**Entpd5 (Ectonucleoside triphosphate diphosphohydrolase 5), Mus musculus [Q9WUZ9]**

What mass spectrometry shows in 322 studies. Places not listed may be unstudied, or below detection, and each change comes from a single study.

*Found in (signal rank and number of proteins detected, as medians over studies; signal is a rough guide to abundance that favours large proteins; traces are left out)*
• proximal colon  rank 510 of 5900 (1 study)
• colon epithelium (Mus musculus with Citrobacter rodentium)  rank 700 of 6300 (1 study)
• cecum  rank 580 of 4200 (1 study)
• kidney cortex  rank 360 of 1700 (1 study)
• kidney  rank 640 of 4600 (26 studies, middle half 540 to 840)
• colon epithelial cells  rank 780 of 5800 (4 studies, 380 to 1500)
• hepatocytes  rank 740 of 4900 (4 studies, 610 to 1100)
• lung fibroblasts  rank 940 of 7100 (1 study)
• distal colon  rank 900 of 6000 (1 study)
• subcutaneous adipose tissue  rank 1100 of 8700 (1 study)
• liver  rank 830 of 4500 (93 studies, middle half 640 to 1100)
• small intestine epithelium  rank 860 of 4200 (2 studies, 610 to 1100)
• colon absorptive progenitor cells  rank 550 of 1600 (1 study)
• urine  rank 610 of 2000 (1 study)
• ileum  rank 1100 of 6100 (1 study)
• colon enterocytes  rank 550 of 1500 (1 study)
• intestinal epithelial cells  rank 1200 of 7300 (1 study)
• colon crypt stem cells  rank 700 of 1600 (1 study)
• kidney tubules  rank 1400 of 6100 (2 studies, 1200 to 1600)
• visceral adipose tissue  rank 1700 of 8700 (1 study)
• glomerulus  rank 1200 of 4200 (3 studies, 760 to 2500)
• colon secretory progenitor cells  rank 650 of 1100 (1 study)
• Y1 cells  rank 1100 of 3400 (1 study)
• trachea  rank 740 of 1300 (1 study)
• small intestine  rank 1300 of 3800 (2 studies, 290 to 2300)
• kidney (Mus musculus with Mouse kidney parvovirus)  rank 950 of 2100 (1 study)
• spinal cord stem cell cultures  rank 2000 of 7700 (1 study)
• primary hepatocytes  rank 1600 of 4900 (2 studies, 960 to 2200)
• astrocytes  rank 2000 of 6800 (2 studies, 1500 to 2600)
• cortical cultures  rank 1600 of 4200 (1 study)
• brown adipose tissue  rank 1700 of 4500 (10 studies, middle half 1500 to 1900)
• mIMCD3 cells  rank 1900 of 5400 (1 study)
• intestine  rank 2100 of 6000 (4 studies, 1100 to 4100)
• cortical cultures (Mus musculus with Human alphaherpesvirus 1)  rank 1700 of 4100 (1 study)
• intestinal organoids  rank 1900 of 4600 (3 studies, 1600 to 1900)
• nucleus pulposus  rank 1800 of 4300 (1 study)
• granulosa cells  rank 1600 of 3200 (1 study)
• hepatoma cells  rank 2700 of 8600 (1 study)
• liver endothelial cells  rank 1800 of 4100 (1 study)
• gonadal white adipocytes  rank 2700 of 7600 (1 study)
• naive CD4+ T cells  rank 2100 of 4500 (1 study)
• colon  rank 1900 of 3900 (9 studies, middle half 1100 to 2100)
• gastric epithelial cells  rank 2100 of 4400 (1 study)
• dorsal root ganglion  rank 2900 of 7900 (3 studies, 2800 to 3400)
• heart left ventricle  rank 2400 of 5100 (2 studies, 2300 to 2400)
• jejunum  rank 2500 of 5400 (3 studies, 1500 to 2500)
• bone marrow neutrophils  rank 2100 of 3800 (2 studies, 1400 to 2700)
• T cells  rank 2700 of 6100 (3 studies, 2600 to 3900)
• liver sinusoidal endothelial cells  rank 2800 of 6500 (1 study)
• testis  rank 2800 of 6600 (6 studies, 1900 to 3400)
• reprogrammed hepatocytes  rank 2100 of 3800 (1 study)
• Th17 cells  rank 2700 of 6000 (1 study)
• adipose tissue  rank 2800 of 6500 (1 study)
• cardiomyocytes  rank 2600 of 5500 (1 study)
• blood basophils  rank 2300 of 3700 (1 study)
• cortex  rank 3100 of 6700 (1 study)
• mini-oocytes  rank 3000 of 6000 (1 study)
• intestinal crypts  rank 2400 of 4100 (1 study)
• epididymal white adipose tissue  rank 2900 of 5500 (4 studies, 1400 to 3300)
• alveolar type 2 cells  rank 2400 of 3700 (1 study)
• C2C12 cells  rank 3100 of 6100 (2 studies, 1900 to 4200)
• paw skin  rank 3300 of 6900 (2 studies, 3200 to 3500)
• B cells  rank 3300 of 6800 (2 studies, 3200 to 3400)
• forebrain  rank 3500 of 7600 (1 study)
• neural retina  rank 3200 of 6200 (2 studies, 2500 to 3800)
• MIN6 cells  rank 3000 of 5600 (2 studies, 2100 to 4000)
• naive CD8+ T cells  rank 2800 of 4700 (2 studies)
• stomach  rank 3700 of 8000 (2 studies, 3500 to 3900)
• pancreatic cancer organoids  rank 2900 of 5100 (1 study)
• sperm  rank 2700 of 4200 (1 study)
• MH22a cells  rank 3300 of 6300 (1 study)
• MutuDC cells  rank 3400 of 6400 (1 study)
• heart  rank 2900 of 4800 (7 studies, 2700 to 4300)
• retina  rank 3600 of 6700 (4 studies, 2700 to 4600)
• CD4+ T cells  rank 3700 of 7100 (6 studies, 2800 to 4500)
• B16 cells  rank 3300 of 5600 (1 study)
• bone marrow inflammatory monocytes  rank 3600 of 6700 (1 study)
• glomeruli  rank 4400 of 9700 (1 study)
• brain endothelial cells  rank 3200 of 5200 (2 studies, 1800 to 4600)
• liver-recruited macrophages  rank 3100 of 4600 (1 study)
• Paneth cells  rank 3100 of 4600 (1 study)
• round spermatids  rank 3900 of 7000 (1 study)
• marginal zone B cells  rank 3200 of 4900 (1 study)
• splenic marginal zone B cells  rank 3300 of 4900 (1 study)
• spermatocytes  rank 3900 of 7000 (1 study)
• lung  rank 3800 of 6600 (7 studies, 1700 to 4200)
• left atrium  rank 3400 of 5300 (2 studies)
• right atrium  rank 3500 of 5500 (2 studies, 3400 to 3500)
• activated splenocytes  rank 3400 of 5000 (1 study)
• pancreatic islets  rank 4400 of 8500 (2 studies, 3800 to 5000)
• Th2 cells  rank 4100 of 7200 (1 study)
• CD8+ T cells  rank 3900 of 6800 (6 studies, 3000 to 4700)
• embryonic fibroblasts  rank 4200 of 7700 (5 studies, 2400 to 5200)
• thoracic aorta  rank 4300 of 7900 (1 study)
• tenocytes  rank 3800 of 6200 (1 study)
• primary neurons  rank 4700 of 9200 (1 study)
• Hepa 1-6 cells  rank 4300 of 7800 (1 study)
• cerebellum  rank 4100 of 6900 (1 study)
• lung tumor  rank 3700 of 5500 (1 study)
• cerebral cortex  rank 4400 of 7700 (2 studies, 3400 to 5300)
• bone marrow-derived macrophages  rank 4100 of 6500 (3 studies, 2800 to 4500)
• cytotoxic T cells  rank 4100 of 6800 (3 studies, 3300 to 4200)
• thalamus  rank 4800 of 8800 (1 study)
• pancreatic cancer cells  rank 4300 of 7100 (1 study)
• thymus  rank 4600 of 7800 (3 studies, 2500 to 5100)
• spleen  rank 4800 of 8400 (2 studies, 4000 to 5700)
• skeletal muscle  rank 4300 of 6600 (2 studies, 2900 to 5700)
• fibroblasts  rank 4700 of 7900 (1 study)
• diaphragm  rank 4100 of 6100 (1 study)
• large intestine  rank 4500 of 7300 (1 study)
• kidney glomerulus  rank 5000 of 8800 (1 study)
• hematopoietic progenitor cells  rank 4400 of 6600 (1 study)
• brain  rank 4500 of 6900 (9 studies, middle half 3500 to 4800)
• cortical astrocytes  rank 4400 of 6500 (1 study)
• podocytes  rank 5000 of 7400 (1 study)
• embryo head  rank 5100 of 7400 (1 study)
• spinal cord macrophages  rank 5500 of 8400 (1 study)
• striatum  rank 5600 of 8300 (2 studies, 5200 to 5900)
• mammary xenograft tumor (Homo sapiens with Mus musculus)  rank 5500 of 8100 (1 study)
• cortical neurons  rank 5800 of 8600 (1 study)

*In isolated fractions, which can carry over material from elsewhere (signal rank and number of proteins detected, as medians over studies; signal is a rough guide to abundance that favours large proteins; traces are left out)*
• primary hepatocytes, insoluble fraction  rank 260 of 2200 (1 study)
• kidney, extracted fraction  rank 330 of 2300 (1 study)
• kidney, integral membranes  rank 360 of 1700 (1 study)
• liver, mitochondria  rank 430 of 2500 (2 studies, 390 to 470)
• liver, cytoplasm  rank 780 of 6600 (1 study)
• liver, membranes  rank 660 of 3500 (1 study)
• primary hepatocytes, culture medium  rank 670 of 2900 (1 study)
• hepatic stellate cells, membranes  rank 790 of 3900 (1 study)
• liver, post-nuclear supernatant  rank 820 of 3800 (1 study)
• liver, extracellular matrix  rank 760 of 2800 (1 study)
• kidney, nuclear extract  rank 1600 of 7200 (1 study)
• bone marrow, membranes  rank 2500 of 8900 (1 study)

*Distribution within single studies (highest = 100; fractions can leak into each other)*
• kidney 100, liver 84, brain 19
• kidney 100, thymus 6, spleen 1
• kidney 100, liver 73, brain 16
• dorsal root ganglion 100, paw skin 81, dorsal spinal cord 64, sciatic nerve 41

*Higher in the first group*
• whole aorta of Srf-floxed mice treated with tamoxifen | smooth muscle Srf knockout vs Cre-negative control | 1.7× (n=6)
• mouse EPP2 pancreatic cancer cells with doxycycline-induced Cas9 | Ctu1 knockout vs control, both with 50 nM rapamycin | 1.5× (n=5)
• heart tissue of mice | heterozygous Chchd10 mutant knock-in vs wild type | 3.1× (n=4)
• heart of young mice | cardiac-specific Cox10 knockout vs wild type | 1.5× (n=5)
• mouse small intestinal organoids grown in culture | hymeglusin vs untreated control | 1.7× (n=3)
• mitochondria-enriched fractions from early-passage intestinal organoids of C57BL/6 mice | Keap1 knockdown vs wild type | 2.6× (n=3)
• mini-gut organoids grown from mouse Lgr5+ intestinal stem cells in Matrigel | differentiated enterocyte-like state (Wnt inhibition with IWP-2) vs crypt-like state (Wnt stimulation with CHIR99021) | 6× (n=3)
• mini-gut organoids grown in Matrigel from mouse Lgr5+ intestinal stem cells | differentiated (Wnt inhibition, IWP-2) vs crypt-like (Wnt stimulation, CHIR99021) | 6.1× (n=3)
• kidney of C57BL/6J mice | 4 weeks vs 1 week of age | 2.9× (n=10)
• Slc33a1 knockout KPK mouse lung cancer cells | Slc33a1 knockout with empty vector vs Slc33a1 cDNA add-back | 1.4× (n=3)
• extracellular vesicles secreted from mouse liver | high-fat diet steatosis vs control diet | 3.5× (n=10)
• liver of C57BL/6J mice | 4 weeks vs 1 week of age | 1.9× (n=10)
• liver of female Lal-/- (lysosomal acid lipase-deficient) mice | lanifibranor (30 mg/kg, 21 days) vs vehicle | 2.8× (n=4)
• cytoplasmic fraction of livers from 3-month-old C57BL/6 mice | hepatocyte-specific Atg7 knockout vs control | 6.8×
• cytoplasmic fraction of livers from 3-month-old C57BL/6 mice | hepatocyte Atg7 knockout with p62 S351A vs control | 4.8×
• cytoplasmic fraction of livers from 3-month-old C57BL/6 mice | hepatocyte Atg7 knockout with p62 T352A vs control | 2.1×
• liver of mice | partial hepatectomy vs control | 1.6× (n=7)
• liver of mice | high-fat diet vs low-fat diet | 1.8× (n=5)
• liver of mice | high-fat diet vs normal chow diet | 1.5× (n=8)
• mouse MH22a hepatoma cells | tirapazamine-resistant subline (kept in 5 µM tirapazamine) vs parental line | 2.2× (n=3)
• oocyte-like cells (mini-oocytes) induced in culture from mouse embryonic stem cells vs fully grown oocytes collected from ovaries of mice | 4F mini-oocytes (day 21) vs in vivo fully grown oocytes | 1.9× (n=3)
• pancreatic islets of female mice | beta-cell Vps41 knockout vs floxed control | 5.1× (n=3)
• primary hepatocytes isolated from liver of adult male C57BL/6NTac mice and 2D-cultured vs liver of adult male C57BL/6NTac mice | 24 h 2D culture of primary hepatocytes vs whole liver | 1.9× (n=8)
• sorted male germ cells from mouse testis | round spermatids vs late diplotene spermatocytes | 1.8× (n=3)
• small intestinal crypts of young mice | dietary restriction vs ad libitum feeding | 1.7× (n=4)
• sorted male germ cells from mouse testis | zygotene vs leptotene spermatocytes | 1.6× (n=3)
• subcutaneous white adipose tissue of adult male C57BL/6 mice | high-fat diet vs control diet | 1.7× (n=6)
• testes of adult mice | Mov10l1 conditional knockout vs littermate control | 1.6× (n=5)

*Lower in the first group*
• primary B cells from mouse lymph nodes, activated in culture | LPS + IL-4 stimulation vs naive | 2.5× (n=3)
• primary B cells from mouse lymph nodes | activated vs naive | 5× (n=3)
• CD19+ B cells sorted from lymph nodes of adult C57BL/6 mice | LPS and IL-4 (24 h) vs naive | 2.7× (n=3)
• B cells purified from lymph nodes of adult C57BL/6 mice | anti-CD40 (40 h) vs naive | 2× (n=3)
• B cells purified from lymph nodes of adult C57BL/6 mice | anti-CD40 + IL-4 (40 h) vs naive | 2× (n=3)
• B cells purified from lymph nodes of adult C57BL/6 mice | anti-IgM (40 h) vs naive | 4.5× (n=3)
• B cells purified from lymph nodes of adult C57BL/6 mice | anti-IgM + anti-CD40 (40 h) vs naive | 4.3× (n=3); this study has 2 more such comparisons
• crude synaptic vesicle fraction from brains of mice | 3 months vs 1 month old, wild type | 1.6× (n=3)
• CD8+ T cells from wild-type mice | CD3/CD28 stimulation for 48 h vs not stimulated, Foxk1 knockout | 1.9× (n=4)
• isolated colonic epithelial cells of mice | epithelial Dhps deletion vs floxed control, both infected with Citrobacter rodentium | 1.7× (n=3)
• EpCAM+ colonic epithelial cells sorted from distal colon of C57BL/6 mice | wild-type C. rodentium-attached cells (6 dpi) vs uninfected | 2× (n=3)
• EpCAM+ colonic epithelial cells sorted from distal colon of C57BL/6 mice | CRM12 C. rodentium-attached cells (6 dpi) vs uninfected | 1.6× (n=3)
• cultured mouse cells with mutant ZNG1 vs cultured mouse cells with wild-type ZNG1 | ZNG1 mutant vs wild type, both with Beng50 | 1.9× (n=4)
• immortalized bone-marrow-derived macrophages from mice | Pam3CSK4 priming then transfected Kdo2-lipid A vs untreated | 2.9× (n=3)
• intestinal epithelial cells isolated from the colon of mice | wild-type Citrobacter rodentium infection vs uninfected | 1.5× (n=2)
• kidney of adult mice | unilateral ureteral obstruction vs sham operation | 7.1× (n=5)
• mouse kidney medullary (KM) cells | ethanol vs untreated, in wild-type cells | quantified only in WT untreated (n=3)
• liver of C57BL/6N-background mice | Apc/Smad4 intestinal cancer cachexia vs wild-type littermates, females | 1.5× (n=2)
• liver of C57BL/6N-background mice | Apc/Smad4 intestinal cancer cachexia vs wild-type littermates, males | 1.3× (n=2)
• liver of mice | HPRT1 DsiRNA lipid nanoparticles vs no lipid nanoparticles, wild type | 1.5× (n=3)
• cytoplasmic fraction of livers from 3-month-old C57BL/6 mice | p62 T352A knock-in vs p62 wild type, both with hepatocyte Atg7 knockout | 3.5×
• liver of mice | long-acting glucagon analogue vs vehicle, chow diet | 1.6× (n=4)
• liver of mice | treadmill exercise training vs sedentary, both on a high-fat diet | 1.6× (n=8)
• allograft tumors of mouse melanoma cells grown in C57BL/6 mice | Ndufs4 knockout vs non-targeting control | 1.5× (n=4)
• naive CD4+ T cells purified from spleens of mice | 24 h activation with anti-CD3/CD28 vs resting, young mice | quantified only in young naive (n=3)
• proximal colon of mice | treated vs untreated | 1.9× (n=8)
• back skin of adult mice | imiquimod with vehicle gel vs vehicle gel only | 1.6× (n=6)
• in vitro polarised CD4+ T cells from spleen and lymph nodes of mice | pathogenic Th2 (TSLP + anti-GITR) vs classical Th2 polarisation, in HDAC1 knockout cells | 1.4× (n=4)

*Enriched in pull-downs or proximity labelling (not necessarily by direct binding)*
• anti-human alpha-1 antitrypsin immunoprecipitates from livers of male C57BL/6J mice | anti-Z-AAT immunoprecipitation in PiZ mice vs in wild-type mice | quantified only in AAT IP PiZ (n=4)
• streptavidin pull-downs from mouse MuTuDC dendritic cells expressing TurboID-IRAP | biotin added vs no biotin, after yeast cell uptake | quantified only in with biotin (n=4)

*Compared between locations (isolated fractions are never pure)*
• extracellular vesicles from mouse 4T1 breast cancer cells | MoVes vs small EVs | 17× higher (n=3)
• extracellular vesicles from mouse 4T1 breast cancer cells | MoVes vs large EVs | 6.1× higher (n=3)
• Mus musculus | cTECs vs mTECs | 1.7× lower (n=3)
• Mus musculus | distal vs proximal colon epithelium | 1.7× lower (n=4)
• Mus musculus | dorsal spinal cord vs dorsal root ganglia | 1.5× lower (n=6)
• Mus musculus | kidney vs brain | 5.2× higher (n=2)
• Mus musculus | kidney vs brain | 6.3× higher (n=2)
• Mus musculus nuclear extract | kidney vs liver, ZT4 | 2× higher (n=3)
• Mus musculus nuclear extract | kidney vs liver, ZT7 | 2.9× higher (n=3)
• Mus musculus nuclear extract | kidney vs liver, ZT10 | 2.2× higher (n=3)
• Mus musculus | Lgr5-high cells vs Lgr5-low cells | 3× lower (n=12)
• hepatocytes sorted by CD73 and E-cadherin from mouse liver | lobule layer 8 vs lobule layer 1 | 3.8× lower (n=5)
• Mus musculus | liver vs brain | 4.4× higher (n=2)
• Mus musculus liver | pericentric heterochromatin vs whole nuclei, liver | 460× lower (n=3)
• Mus musculus | liver vs brain | 4.7× higher (n=2)
• Mus musculus | lung vs kidney | quantified only in kidney (n=3)
• Mus musculus nuclear extract | lung vs liver, ZT7 | 1.6× lower (n=3)
• Mus musculus nuclear extract | lung vs liver, ZT10 | 11× lower (n=3)
• Mus musculus | epithelial cell-enriched fraction vs whole jejunum tissue | 2.4× higher (n=9)